**ampDh3 – N-acetylmuramoyl-L-alanine amidase in Pseudomonas aeruginosa**

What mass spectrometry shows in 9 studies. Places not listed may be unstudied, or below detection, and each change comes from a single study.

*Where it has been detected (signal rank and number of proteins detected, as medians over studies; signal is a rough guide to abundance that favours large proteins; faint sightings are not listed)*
cultured cells: no. 1900 of 3400 (6 studies, 650 to 2600)

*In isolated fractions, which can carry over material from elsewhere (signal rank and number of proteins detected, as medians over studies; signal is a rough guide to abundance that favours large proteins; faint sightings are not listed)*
cultured cells, culture medium: no. 7 of 330 (2 studies, 5 to 9)
cultured cells, extracellular vesicles: no. 110 of 1200 (1 study)

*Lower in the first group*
oxaborole-resistant mutant 5 vs wild type, in Pseudomonas aeruginosa cultured in LB medium to early stationary phase: 2.1× (n=4)
oxaborole-resistant mutant 7 vs wild type, in Pseudomonas aeruginosa cultured in LB medium to early stationary phase: 2.4× (n=4)
oxaborole-resistant mutant 10 vs wild type, in Pseudomonas aeruginosa cultured in LB medium to early stationary phase: 1.9× (n=4)
oxaborole-resistant mutant 11 vs wild type, in Pseudomonas aeruginosa cultured in LB medium to early stationary phase: 2.4× (n=4)